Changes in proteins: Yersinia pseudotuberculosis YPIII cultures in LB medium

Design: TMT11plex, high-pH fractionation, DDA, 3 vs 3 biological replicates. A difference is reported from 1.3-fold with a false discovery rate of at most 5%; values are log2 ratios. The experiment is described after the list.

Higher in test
Symbol	Protein name	Log2 fold change	Replicates agreeing	q
YPK_4080	Glutaredoxin-family domain protein	+3.6	3/3	0.0007
lsrA	Autoinducer 2 import ATP-binding protein LsrA	+2.0	3/3	0.0003
YPK_4081	Pyridine nucleotide-disulphide oxidoreductase dimerisation region	+1.7	3/3	0.006
YPK_2733	Glutaredoxin, GrxA family	+1.7	3/3	6e-05
dps	DNA protection during starvation protein	+1.2	3/3	0.0007
nrdI	Protein NrdI	+1.0	3/3	0.004
YPK_3341	Thioredoxin	+1.0	3/3	0.02
YPK_1549	Transcriptional regulator, LacI family	+1.0	3/3	0.005
YPK_0114	Glutathione reductase	+0.9	3/3	0.002
YPK_1195	Tyr recombinase domain-containing protein	+0.9	3/3	0.008
YPK_3717	RND efflux system, outer membrane lipoprotein, NodT family	+0.8	3/3	0.03
YPK_1117	Ribonucleoside-diphosphate reductase	+0.8	3/3	0.001
pgi	Glucose-6-phosphate isomerase	+0.7	3/3	0.0007
YPK_2976	DNA repair protein RecN	+0.7	3/3	0.0008
YPK_3763	YdgH/BhsA/McbA-like domain-containing protein	+0.7	3/3	0.003
YPK_1423	Efflux transporter, RND family, MFP subunit	+0.7	2/2	0.04
YPK_2087	DUF1496 domain-containing protein	+0.7	3/3	0.04
YPK_2134		+0.7	3/3	0.001
ruvB	Holliday junction branch migration complex subunit RuvB	+0.7	3/3	0.01
YPK_1815	Periplasmic solute binding protein	+0.6	3/3	0.01
YPK_3600	UPF0246 protein YPK_3600	+0.6	3/3	0.001
YPK_0547	DUF883 domain-containing protein	+0.6	3/3	0.04
YPK_2427	Negative regulator of flagellin synthesis	+0.6	3/3	0.03
YPK_1504	Cytochrome c-type biogenesis protein CcmI	+0.6	3/3	0.01
YPK_3435		+0.6	3/3	0.01
YPK_3389	Cytochrome b562	+0.6	3/3	0.003
nagB	Glucosamine-6-phosphate deaminase	+0.5	3/3	0.004
YPK_1674	DinI family protein	+0.5	3/3	0.008
YPK_2977		+0.5	3/3	0.006
katG	Catalase-peroxidase	+0.5	3/3	0.004
YPK_2132	2-dehydro-3-deoxy-phosphogluconate aldolase	+0.5	3/3	0.008
YPK_3108	DinI family protein	+0.4	3/3	0.007
YPK_1866	Glutaredoxin	+0.4	3/3	0.004
YPK_2378	Integrase domain protein SAM domain protein	+0.4	3/3	0.005
YPK_2661	UPF0434 protein YPK_2661	+0.4	3/3	0.01
YPK_1093		+0.4	3/3	0.02
YPK_2094	Protein YeaC	+0.4	3/3	0.01
YPK_1116	Ribonucleoside-diphosphate reductase subunit beta	+0.4	3/3	0.04
YPK_1411	Sulfate ABC transporter, ATPase subunit	+0.4	3/3	0.04
YPK_2971	Succinate dehydrogenase hydrophobic membrane anchor subunit	+0.4	3/3	0.007
YPK_2396	Flagellar hook-length control protein	+0.4	3/3	0.03

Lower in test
Gene	Description	Log2 fold change	Replicates agreeing	q
YPK_0395	Type VI secretion ATPase, ClpV1 family	-2.2	2/2	0.006
YPK_3663	Uncharacterized protein	-2.1	3/3	0.03
YPK_2117	UPF0260 protein YPK_2117	-1.6	3/3	0.03
YPK_0401	Type VI secretion system Vgr family protein	-1.1	2/2	0.02
ibpB	Small heat shock protein IbpB	-1.0	3/3	0.0007
ibpA	Small heat shock protein IbpA	-1.0	3/3	0.007
YPK_4131	Uncharacterized protein	-0.9	3/3	0.0007
YPK_3985	P-type Zn(2+) transporter	-0.7	3/3	0.01
YPK_0233	Formate/nitrite transporter	-0.6	3/3	0.04
YPK_2235	Protein PhoH	-0.6	3/3	0.004
YPK_3353	Sigma 54 modulation protein/ribosomal protein S30EA	-0.5	3/3	0.01
YPK_0152	Glycerol-3-phosphate dehydrogenase	-0.5	3/3	0.003
hslV	ATP-dependent protease subunit HslV	-0.4	3/3	0.04
YPK_3425		-0.4	3/3	0.03

What differed: oxidative stress vs unexposed control. Immune cells attack bacteria with reactive oxygen species, which damage proteins, lipids and DNA. Exponentially growing Yersinia pseudotuberculosis YPIII cultures in LB were given a short oxidative shock and compared with unexposed cultures. Bacteria typically respond by inducing thiol-redox systems, DNA-protecting proteins and repair enzymes.

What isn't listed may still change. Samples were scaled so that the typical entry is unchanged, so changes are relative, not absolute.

The main increases are thiol-redox defences: a glutaredoxin-family protein rising about twelvefold, plus a GrxA-type glutaredoxin, thioredoxin, glutathione reductase and a disulphide oxidoreductase. The DNA-binding ferritin Dps, NrdI and ribonucleotide reductase also rise, along with the repair proteins RecN and RuvB. Decreases include the small heat shock proteins IbpA and IbpB and the ClpV1 type VI secretion ATPase.